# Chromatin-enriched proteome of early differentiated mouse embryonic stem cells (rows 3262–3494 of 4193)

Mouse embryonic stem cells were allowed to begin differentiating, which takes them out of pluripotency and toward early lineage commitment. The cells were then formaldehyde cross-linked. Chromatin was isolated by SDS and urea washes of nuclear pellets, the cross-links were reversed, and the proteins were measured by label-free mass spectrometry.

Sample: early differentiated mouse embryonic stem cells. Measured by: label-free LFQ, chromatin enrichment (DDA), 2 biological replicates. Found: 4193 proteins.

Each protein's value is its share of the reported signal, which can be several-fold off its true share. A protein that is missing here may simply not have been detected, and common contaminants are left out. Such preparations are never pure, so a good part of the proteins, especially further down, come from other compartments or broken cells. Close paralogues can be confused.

Centromere protein I (Cenpi) [8.1 ppm, usual location: nucleus and chromosome]
Glucosidase 2 subunit beta (Prkcsh) [8.1 ppm, found in 1 of 2, usual location: endoplasmic reticulum]
Neurofilament light polypeptide (Nefl) [8 ppm, usual location: cell projection and axon]
Signal transducing adapter molecule 1 (Stam) [8 ppm, usual location: cytoplasm and early endosome membrane]
Zinc finger and BTB domain-containing protein 1 (Zbtb1) [8 ppm, usual location: nucleus and nucleoplasm]
E3 ubiquitin-protein ligase TRIM41 (Trim41) [8 ppm, usual location: cytoplasm and nucleus]
Sushi, nidogen and EGF-like domain-containing protein 1 (Sned1) [8 ppm, usual location: secreted and extracellular space]
Inositol monophosphatase 2 (Impa2) [8 ppm, found in 1 of 2, usual location: cytoplasm]
tRNA-specific adenosine deaminase 2 (Adat2) [8 ppm]
Dual specificity protein phosphatase 12 (Dusp12) [8 ppm, usual location: nucleus and cytoplasm]
DNA repair protein complementing XP-A cells homolog (Xpa) [8 ppm, usual location: nucleus]
Proprotein convertase subtilisin/kexin type 6 (Pcsk6) [8 ppm]
Zinc finger protein 608 (Znf608) [8 ppm]
Deubiquitinase OTUD6B (Otud6b) [8 ppm, found in 1 of 2]
Retinoic acid receptor RXR-alpha (Rxra) [8 ppm, usual location: nucleus and cytoplasm]
Zinc finger protein 280D (Znf280d) [7.9 ppm, usual location: nucleus]
Pleckstrin homology-like domain family B member 2 (Phldb2) [7.9 ppm, usual location: cytoplasm and membrane]
HAUS augmin-like complex subunit 7 (Haus7) [7.9 ppm, found in 1 of 2, usual location: cytoplasm and cytoskeleton]
Trimethylguanosine synthase (Tgs1) [7.9 ppm, usual location: cytoplasm and nucleus]
DDB1- and CUL4-associated factor 4 (Dcaf4) [7.9 ppm]
Estradiol 17-beta-dehydrogenase 11 (Hsd17b11) [7.9 ppm, usual location: endoplasmic reticulum and lipid droplet]
Predicted gene 14393 (Gm14393) [7.9 ppm, found in 1 of 2]
E3 ubiquitin-protein ligase RNF216 (Rnf216) [7.9 ppm, usual location: cytoplasm and cytoplasmic vesicle]
Serine/threonine-protein phosphatase 2A 56 kDa regulatory subunit epsilon isoform (Ppp2r5e) [7.8 ppm, usual location: cytoplasm]
Microcephalin (Mcph1) [7.8 ppm, usual location: cytoplasm and cytoskeleton]
Calpain small subunit 1 (Capns1) [7.8 ppm, usual location: cytoplasm and cell membrane]
N-terminal amino-acid N(alpha)-acetyltransferase NatA (Naa10) [7.8 ppm]
Guanine nucleotide exchange factor for Rab-3A (Rab3il1) [7.8 ppm]
Telomerase-binding protein EST1A (Smg6) [7.8 ppm, usual location: nucleus and nucleolus]
ELAV-like protein 2 (Elavl2) [7.8 ppm]
Forkhead box protein P2 (Foxp2) [7.7 ppm, usual location: nucleus]
SH2/SH3 adapter protein Nck1 (Nck1) [7.7 ppm, usual location: cytoplasm and endoplasmic reticulum]
Bromodomain and PHD finger-containing protein 3 (Brpf3) [7.7 ppm, usual location: nucleus]
Zinc finger protein 64 (Zfp64) [7.7 ppm, usual location: nucleus]
Phosphatidylinositol-3-phosphate phosphatase MTMR7 (Mtmr7) [7.7 ppm, usual location: cytoplasm and endomembrane system]
Structure-specific endonuclease subunit EME1 (Eme1) [7.7 ppm, found in 1 of 2, usual location: nucleus and nucleolus]
tRNA-splicing endonuclease subunit Sen54 (Tsen54) [7.7 ppm, usual location: nucleus and nucleolus]
Nucleolar protein 12 (Nol12) [7.6 ppm, found in 1 of 2, usual location: nucleus and nucleolus]
TNF receptor-associated factor 4 (Traf4) [7.6 ppm, usual location: cytoplasm and nucleus]
Striatin (Strn) [7.6 ppm, usual location: cytoplasm and membrane]
Secretory carrier-associated membrane protein 3 (Scamp3) [7.6 ppm, usual location: membrane]
Maternal embryonic leucine zipper kinase (Melk) [7.6 ppm, usual location: cell membrane]
Serine/threonine-protein kinase TBK1 (Tbk1) [7.6 ppm, usual location: cytoplasm]
Sorting nexin-18 (Snx18) [7.6 ppm, usual location: endomembrane system and endosome membrane]
Lethal(3)malignant brain tumor-like protein 3 (L3mbtl3) [7.6 ppm, usual location: nucleus]
E2F-associated phosphoprotein (Eapp) [7.6 ppm, usual location: cytoplasm and nucleus]
Methylated-DNA--protein-cysteine methyltransferase (Mgmt) [7.6 ppm, usual location: nucleus]
Aprataxin and PNK-like factor (Aplf) [7.6 ppm, usual location: nucleus and chromosome]
DNA-directed RNA polymerase III subunit RPC6 (Polr3f) [7.6 ppm, usual location: nucleus]
Protein bicaudal D homolog 2 (Bicd2) [7.6 ppm, usual location: Golgi and cytoplasm]
Armadillo repeat-containing protein 10 (Armc10) [7.6 ppm, usual location: endoplasmic reticulum and mitochondrion]
Obscurin-like protein 1 (Obsl1) [7.5 ppm, found in 1 of 2, usual location: cytoplasm and perinuclear region]
Thyroid receptor-interacting protein 6 (Trip6) [7.5 ppm, usual location: cytoplasm and cytoskeleton]
Centromere protein H (Cenph) [7.5 ppm, found in 1 of 2, usual location: nucleus and chromosome]
Zinc finger CCHC domain-containing protein 9 (Zcchc9) [7.5 ppm, found in 1 of 2, usual location: nucleus and nucleolus]
ATPase family AAA domain-containing protein 3A (Atad3a) [7.5 ppm, found in 1 of 2, usual location: mitochondrion]
Phosphoribosyl pyrophosphate synthase-associated protein 2 (Prpsap2) [7.5 ppm, found in 1 of 2]
Zinc finger protein-like 1 (Zfpl1) [7.5 ppm, found in 1 of 2, usual location: Golgi]
SEC24 homolog B, COPII coat complex component (Sec24b) [7.5 ppm]
Signal peptidase complex subunit 2 (Spcs2) [7.4 ppm, found in 1 of 2, usual location: endoplasmic reticulum]
Nuclear receptor subfamily 2 group C member 1 (Nr2c1) [7.4 ppm, usual location: nucleus and pml body]
Zinc finger CCCH type containing 7B (Zc3h7b) [7.4 ppm]
Peflin (Pef1) [7.4 ppm, found in 1 of 2, usual location: cytoplasm and endoplasmic reticulum]
Mediator of RNA polymerase II transcription subunit 13 (Med13) [7.4 ppm, found in 1 of 2, usual location: nucleus]
Kinesin heavy chain isoform 5C (Kif5c) [7.4 ppm, usual location: cytoplasm and cytoskeleton]
Charged multivesicular body protein 3 (Chmp3) [7.4 ppm, found in 1 of 2, usual location: cytoplasm and cytosol]
Elongation factor G, mitochondrial (Gfm1) [7.4 ppm, usual location: mitochondrion]
Exocyst complex component 5 (Exoc5) [7.4 ppm, usual location: cytoplasm and midbody]
Krueppel-like factor 2 (Klf2) [7.4 ppm, usual location: nucleus]
ARL14 effector protein (Arl14ep) [7.4 ppm, found in 1 of 2, usual location: cytoplasm]
Dynactin subunit 4 (Dctn4) [7.4 ppm, usual location: cytoplasm and cytoskeleton]
Translocation protein SEC62 (Sec62) [7.4 ppm, found in 1 of 2, usual location: endoplasmic reticulum]
Mitochondrial import receptor subunit TOM40 homolog (Tomm40) [7.3 ppm, usual location: mitochondrion]
DNA-directed RNA polymerase III subunit RPC7 (Polr3g) [7.3 ppm, found in 1 of 2, usual location: nucleus and cytoplasm]
DNA replication complex GINS protein PSF1 (Gins1) [7.3 ppm, found in 1 of 2, usual location: nucleus and chromosome]
Spastin (Spast) [7.3 ppm, usual location: membrane and endoplasmic reticulum]
Transcription elongation factor A protein-like 5 (Tceal5) [7.3 ppm, usual location: nucleus]
Adenylate kinase 4, mitochondrial (Ak4) [7.3 ppm, usual location: mitochondrion]
RecQ-mediated genome instability protein 1 (Rmi1) [7.3 ppm, usual location: nucleus]
Vacuolar protein sorting-associated protein 16 homolog (Vps16) [7.3 ppm, usual location: late endosome membrane and lysosome]
Phosphatidylinositol 5-phosphate 4-kinase type-2 beta (Pip4k2b) [7.3 ppm, usual location: endoplasmic reticulum and cell membrane]
ER membrane protein complex subunit 1 (Emc1) [7.2 ppm, usual location: endoplasmic reticulum]
Histone-lysine N-methyltransferase SUV39H1 (Suv39h1) [7.2 ppm, usual location: nucleus and nucleoplasm]
MPN domain-containing protein (Mpnd) [7.2 ppm]
Inositol 1,4,5-trisphosphate-gated calcium channel ITPR1 (Itpr1) [7.2 ppm, usual location: endoplasmic reticulum and cytoplasmic vesicle]
Ubiquitin carboxyl-terminal hydrolase 47 (Usp47) [7.2 ppm, found in 1 of 2, usual location: cytoplasm]
Melanoma-associated antigen D1 (Maged1) [7.2 ppm, usual location: nucleus and cytoplasm]
Arfaptin-1 (Arfip1) [7.2 ppm, found in 1 of 2, usual location: Golgi]
Prefoldin subunit 5 (Pfdn5) [7.2 ppm, found in 1 of 2, usual location: nucleus]
UBX domain-containing protein 4 (Ubxn4) [7.2 ppm, usual location: endoplasmic reticulum and nucleus]
Exopolyphosphatase PRUNE1 (Prune1) [7.2 ppm, found in 1 of 2, usual location: cytoplasm and nucleus]
tRNA selenocysteine 1-associated protein 1 (Trnau1ap) [7.2 ppm, usual location: nucleus and cytoplasm]
Dystrobrevin beta (Dtnb) [7.2 ppm, usual location: cytoplasm and postsynaptic density]
Translocation protein SEC63 homolog (Sec63) [7.2 ppm, usual location: endoplasmic reticulum]
Zinc finger BED domain-containing protein 6 (Zbed6) [7.1 ppm, found in 1 of 2, usual location: nucleus and nucleolus]
Periostin (Postn) [7.1 ppm, usual location: Golgi and secreted]
PAXIP1-associated glutamate-rich protein 1A (Pagr1a) [7.1 ppm, found in 1 of 2, usual location: nucleus]
Regulatory-associated protein of mTOR (Rptor) [7.1 ppm, usual location: cytoplasm and lysosome]
WASH complex subunit 5 (Washc5) [7.1 ppm, usual location: cytoplasm and cytosol]
Kif14 [7.1 ppm]
Zinc finger protein 131 (Znf131) [7.1 ppm, usual location: nucleus]
E3 ubiquitin-protein ligase RNF126 (Rnf126) [7.1 ppm, found in 1 of 2, usual location: cytoplasm and nucleus]
Transmembrane 9 superfamily member 4 (Tm9sf4) [7.1 ppm, found in 1 of 2, usual location: membrane and Golgi]
Serine/threonine-protein kinase SMG1 (Smg1) [7 ppm, usual location: nucleus and cytoplasm]
Uncharacterized protein (Zfp84) [7 ppm]
TIMELESS-interacting protein (Tipin) [7 ppm, usual location: cytoplasm and nucleus]
3-mercaptopyruvate sulfurtransferase (Mpst) [7 ppm, found in 1 of 2, usual location: cytoplasm and mitochondrion]
Protein diaphanous homolog 2 (Diaph2) [7 ppm, found in 1 of 2]
Translation initiation factor eIF2B subunit beta (Eif2b2) [7 ppm, usual location: cytoplasm and cytosol]
Disks large-associated protein 4 (Dlgap4) [7 ppm, found in 1 of 2, usual location: membrane]
DNA replication complex GINS protein SLD5 (Gins4) [7 ppm, found in 1 of 2, usual location: nucleus and chromosome]
Activating molecule in BECN1-regulated autophagy protein 1 (Ambra1) [7 ppm, usual location: endoplasmic reticulum and cytoplasm]
Arginine/serine-rich protein 1 (Rsrp1) [7 ppm, usual location: nucleus]
Kinesin-like protein KIF21A (Kif21a) [7 ppm, found in 1 of 2, usual location: cytoplasm and cytoskeleton]
Phosphatidylinositol 3-kinase catalytic subunit type 3 (Pik3c3) [7 ppm, usual location: midbody and late endosome]
Serine/threonine-protein kinase haspin (Haspin) [7 ppm, found in 1 of 2, usual location: nucleus and chromosome]
Zinc finger CCCH domain-containing protein 10 (Zc3h10) [7 ppm, found in 1 of 2, usual location: nucleus]
Vertnin (Vrtn) [7 ppm, usual location: nucleus]
(E3-independent) E2 ubiquitin-conjugating enzyme UBE2O (Ube2o) [6.9 ppm, usual location: cytoplasm and nucleus]
Eukaryotic translation initiation factor 2D (Eif2d) [6.9 ppm, found in 1 of 2, usual location: cytoplasm]
Ribonuclease H1 (Rnaseh1) [6.9 ppm, usual location: cytoplasm]
5'-nucleotidase domain containing 2 (Nt5dc2) [6.9 ppm]
WD repeat and FYVE domain-containing protein 1 (Wdfy1) [6.9 ppm, usual location: early endosome]
Electrogenic aspartate/glutamate antiporter SLC25A13, mitochondrial (Slc25a13) [6.9 ppm, found in 1 of 2, usual location: mitochondrion]
Zinc finger protein 518A (Znf518a) [6.9 ppm, usual location: nucleus]
26S proteasome non-ATPase regulatory subunit 10 (Psmd10) [6.9 ppm, found in 1 of 2, usual location: cytoplasm and nucleus]
Serine/threonine-protein kinase D1 (Prkd1/Prkd3) [6.9 ppm, found in 1 of 2, usual location: cytoplasm and cell membrane]
Exocyst complex component 7 (Exoc7) [6.9 ppm, found in 1 of 2, usual location: cytoplasm and cytosol]
Auxilin (Dnajc6) [6.9 ppm, found in 1 of 2, usual location: cytoplasmic vesicle and clathrin-coated vesicle]
Probable cytosolic iron-sulfur protein assembly protein CIAO1 (Ciao1) [6.8 ppm, usual location: cytoplasm]
Baculoviral IAP repeat-containing protein 5 (Birc5) [6.8 ppm, found in 1 of 2, usual location: cytoplasm and nucleus]
Cell division control protein 45 homolog (Cdc45) [6.8 ppm, usual location: nucleus]
WD repeat-containing protein 35 (Wdr35) [6.8 ppm, usual location: cytoplasm and cytoskeleton]
Engulfment and cell motility protein 2 (Elmo2) [6.8 ppm, usual location: cytoplasm and cytosol]
Xaa-Pro aminopeptidase 1 (Xpnpep1) [6.8 ppm, found in 1 of 2, usual location: cytoplasm and cytosol]
Arf-GAP with Rho-GAP domain, ANK repeat and PH domain-containing protein 1 (Arap1) [6.8 ppm, usual location: cytoplasm and Golgi]
U2 small nuclear ribonucleoprotein auxiliary factor 35 kDa subunit-related protein 2-like (Zrsr2-ps1) [6.8 ppm, usual location: nucleus]
ADP-dependent glucokinase (Adpgk) [6.8 ppm, usual location: secreted]
Mastermind-like protein 1 (Maml1) [6.7 ppm, found in 1 of 2, usual location: nucleus]
Copper chaperone for superoxide dismutase (Ccs) [6.7 ppm, found in 1 of 2, usual location: cytoplasm]
Elongation factor Ts, mitochondrial (Tsfm) [6.7 ppm, found in 1 of 2, usual location: mitochondrion]
BRCA1-A complex subunit Abraxas 1 (Abraxas1) [6.7 ppm, usual location: nucleus]
G protein pathway suppressor 2 (Gps2) [6.7 ppm, found in 1 of 2, usual location: nucleus and mitochondrion]
V-type proton ATPase subunit C 1 (Atp6v1c1) [6.7 ppm, found in 1 of 2, usual location: cytoplasmic vesicle and secretory vesicle]
Inorganic pyrophosphatase 2, mitochondrial (Ppa2) [6.7 ppm, usual location: mitochondrion]
Testis-expressed protein 30 (Tex30) [6.7 ppm, found in 1 of 2]
GRB2-associated-binding protein 1 (Gab1) [6.7 ppm, found in 1 of 2]
F-box and leucine-rich repeat protein 18 (Fbxl18) [6.7 ppm]
Phosphatidylinositol 4-phosphate 3-kinase C2 domain-containing subunit alpha (Pik3c2a) [6.7 ppm, usual location: cell membrane and cytoplasmic vesicle]
MICOS complex subunit Mic19 (Chchd3) [6.7 ppm, found in 1 of 2, usual location: mitochondrion and cytoplasm]
Guanylate-binding protein 10 (Gbp10) [6.6 ppm]
Ubiquitin-like protein 7 (Ubl7) [6.6 ppm]
Dehydrogenase/reductase SDR family member 13 (Dhrs13) [6.6 ppm, usual location: secreted]
Zinc finger protein 143 (Znf143) [6.6 ppm, found in 1 of 2, usual location: nucleus]
Zinc fingers and homeoboxes protein 3 (Zhx3) [6.6 ppm, found in 1 of 2, usual location: nucleus]
Golgi to ER traffic protein 4 homolog (Get4) [6.6 ppm, found in 1 of 2, usual location: cytoplasm and cytosol]
Proteasome subunit beta type-5 (Psmb5) [6.5 ppm, usual location: cytoplasm and nucleus]
Ras GTPase-activating protein 1 (Rasa1) [6.5 ppm, found in 1 of 2]
Pantothenate kinase 2, mitochondrial (Pank2) [6.5 ppm, usual location: cytoplasm and cytosol]
Golgi phosphoprotein 3 (Golph3) [6.5 ppm, found in 1 of 2, usual location: Golgi and mitochondrion]
Tubulin-specific chaperone cofactor E-like protein (Tbcel) [6.5 ppm, usual location: cytoplasm and cytoskeleton]
Ras-related protein Rab-23 (Rab23) [6.5 ppm, usual location: cell membrane and cytoplasm]
Alkyldihydroxyacetonephosphate synthase, peroxisomal (Agps) [6.5 ppm, usual location: peroxisome]
Interferon-inducible double-stranded RNA-dependent protein kinase activator A (Prkra) [6.5 ppm, usual location: cytoplasm and perinuclear region]
Uncharacterized protein CXorf38 homolog (1810030O07Rik) [6.5 ppm]
Ras-related protein Rab-5A (Rab5a) [6.4 ppm, found in 1 of 2, usual location: cell membrane and early endosome membrane]
Collagen alpha-2(I) chain (Col1a2) [6.4 ppm, found in 1 of 2, usual location: secreted and extracellular space]
Ligand-dependent nuclear receptor-interacting factor 1 (Lrif1) [6.4 ppm, usual location: chromosome and nucleus]
Zinc finger protein 569 (Znf569) [6.4 ppm, usual location: nucleus]
General transcription and DNA repair factor IIH helicase subunit XPD (Ercc2) [6.4 ppm, usual location: nucleus and cytoplasm]
NEDD4-binding protein 2-like 2 (N4bp2) [6.4 ppm]
Protein disulfide-isomerase A5 (Pdia5) [6.4 ppm, usual location: endoplasmic reticulum]
INO80 complex subunit D (Ino80d) [6.4 ppm, usual location: nucleus]
tRNA-dihydrouridine(16/17) synthase [NAD(P)(+)]-like (Dus1l) [6.4 ppm, found in 1 of 2, usual location: cytoplasm and nucleus]
Unconventional myosin-Va (Myo5a) [6.4 ppm, found in 1 of 2]
A-kinase anchor protein 1, mitochondrial (Akap1) [6.4 ppm, found in 1 of 2, usual location: mitochondrion and endoplasmic reticulum]
E3 ubiquitin-protein ligase UBR3 (Ubr3) [6.4 ppm, usual location: membrane]
Procollagen-lysine,2-oxoglutarate 5-dioxygenase 2 (Plod2) [6.4 ppm, found in 1 of 2, usual location: rough endoplasmic reticulum membrane]
Very-long-chain (3R)-3-hydroxyacyl-CoA dehydratase 3 (Hacd3) [6.3 ppm, found in 1 of 2, usual location: endoplasmic reticulum]
Astrocytic phosphoprotein PEA-15 (Pea15) [6.3 ppm, found in 1 of 2, usual location: cytoplasm]
Cytochrome b5 type B (Cyb5b) [6.3 ppm, found in 1 of 2, usual location: mitochondrion]
Cyclin-dependent kinases regulatory subunit 2 (Cks2) [6.3 ppm, found in 1 of 2]
E3 ubiquitin-protein ligase RNF25 (Rnf25) [6.3 ppm, usual location: cytoplasm]
EH domain-containing protein 4 (Ehd4) [6.3 ppm, usual location: early endosome membrane and recycling endosome membrane]
Protein FAM118A (Fam118a) [6.3 ppm, found in 1 of 2, usual location: membrane]
Serine/threonine-protein kinase TAO1 (Taok1) [6.3 ppm, found in 1 of 2, usual location: cytoplasm]
Tubulin-specific chaperone E (Tbce) [6.3 ppm, found in 1 of 2, usual location: cytoplasm and cytoskeleton]
Protein AF-9 (Mllt3) [6.3 ppm, usual location: nucleus and chromosome]
Tetratricopeptide repeat protein 4 (Ttc4) [6.3 ppm, found in 1 of 2, usual location: nucleus and nucleoplasm]
Vacuolar protein sorting-associated protein 26B (Vps26b) [6.3 ppm, usual location: cytoplasm and membrane]
Zfp617 protein (Zfp617) [6.3 ppm]
Inositol monophosphatase 1 (Impa1) [6.2 ppm, found in 1 of 2, usual location: cytoplasm]
Heat shock 70 kDa protein 12A (Hspa12a) [6.2 ppm, usual location: cytoplasm and nucleus]
Activating transcription factor 7-interacting protein 2 (Atf7ip2) [6.2 ppm, found in 1 of 2, usual location: nucleus]
WD repeat domain phosphoinositide-interacting protein 2 (Wipi2) [6.2 ppm, found in 1 of 2, usual location: preautophagosomal structure membrane]
Vacuolar protein sorting-associated protein 52 homolog (Vps52) [6.2 ppm, usual location: Golgi and endosome membrane]
Inhibitor of growth protein 4 (Ing4) [6.2 ppm, found in 1 of 2, usual location: nucleus]
Mediator of RNA polymerase II transcription subunit 28 (Med28) [6.2 ppm, found in 1 of 2, usual location: nucleus and cytoplasm]
Guanine nucleotide-exchange factor SEC12 (Preb) [6.2 ppm, found in 1 of 2, usual location: endoplasmic reticulum and nucleus]
E3 SUMO-protein ligase CBX4 (Cbx4) [6.1 ppm, found in 1 of 2, usual location: nucleus]
Numb-like protein (Numbl) [6.1 ppm, found in 1 of 2, usual location: cytoplasm]
Microtubule cross-linking factor 1 (Mtcl1) [6.1 ppm, found in 1 of 2, usual location: lateral cell membrane and apical cell membrane]
Signal recognition particle 19 kDa protein (Srp19) [6.1 ppm, found in 1 of 2]
Prefoldin subunit 6 (Pfdn6) [6.1 ppm, found in 1 of 2]
Denticleless protein homolog (Dtl) [6.1 ppm, usual location: nucleus and cytoplasm]
Zinc finger and BTB domain containing 2 (Zbtb2) [6.1 ppm]
TATA box-binding protein-associated factor RNA polymerase I subunit A (Taf1a) [6.1 ppm, found in 1 of 2, usual location: nucleus and nucleolus]
E3 ubiquitin-protein ligase DTX3L (Dtx3l) [6.1 ppm, usual location: cytoplasm and nucleus]
1-phosphatidylinositol 4,5-bisphosphate phosphodiesterase gamma-1 (Plcg1) [6.1 ppm, found in 1 of 2, usual location: cell projection and lamellipodium]
Dihydrolipoyllysine-residue acetyltransferase component of pyruvate dehydrogenase complex, mitochondrial (Dlat) [6.1 ppm, usual location: mitochondrion]
Calpain-1 catalytic subunit (Capn1) [6.1 ppm, found in 1 of 2, usual location: cytoplasm and cell membrane]
Reduced expression 2 (Rex2) [6.1 ppm]
CCR4-NOT transcription complex subunit 10 (Cnot10) [6 ppm, usual location: cytoplasm and nucleus]
Translin (Tsn) [6 ppm, found in 1 of 2, usual location: cytoplasm and nucleus]
Vinexin (Sorbs3) [6 ppm, found in 1 of 2, usual location: cell junction and focal adhesion]
OTU domain-containing protein 5 (Otud5) [6 ppm, usual location: nucleus]
DnaJ homolog subfamily C member 21 (Dnajc21) [6 ppm, found in 1 of 2, usual location: cytoplasm and nucleus]
Proteasome subunit beta type-6 (Psmb6) [6 ppm, found in 1 of 2, usual location: cytoplasm and nucleus]
Probable inactive tRNA-specific adenosine deaminase-like protein 3 (Adat3) [6 ppm]
Ephrin-B1 (Efnb1) [6 ppm, found in 1 of 2, usual location: cell membrane and membrane raft]
Origin recognition complex subunit 6 (Orc6) [6 ppm, found in 1 of 2]
Glycogen debranching enzyme (Agl) [5.9 ppm]
Superkiller complex protein 2 (Skic2) [5.9 ppm, usual location: nucleus and cytoplasm]
Versican core protein (Vcan) [5.9 ppm, found in 1 of 2, usual location: secreted and extracellular space]
Zinc finger protein 407 (Zfp407) [5.9 ppm]
2-oxoglutarate dehydrogenase-like, mitochondrial (Ogdhl) [5.9 ppm, found in 1 of 2]
Nucleoporin 62 C-terminal like (Nup62cl) [5.9 ppm]
Conserved oligomeric Golgi complex subunit 7 (Cog7) [5.9 ppm, found in 1 of 2, usual location: Golgi]
1,5-anhydro-D-fructose reductase (Akr1e2) [5.9 ppm, found in 1 of 2, usual location: cytoplasm]
N-alpha-acetyltransferase 35, NatC auxiliary subunit (Naa35) [5.9 ppm, usual location: cytoplasm]
Peripherin (Prph) [5.9 ppm, usual location: cytoplasm and cytoskeleton]
MORC family CW-type zinc finger protein 1 (Morc1) [5.9 ppm, usual location: nucleus]
SH3 domain-binding protein 1 (Sh3bp1) [5.9 ppm, usual location: cell projection and cell junction]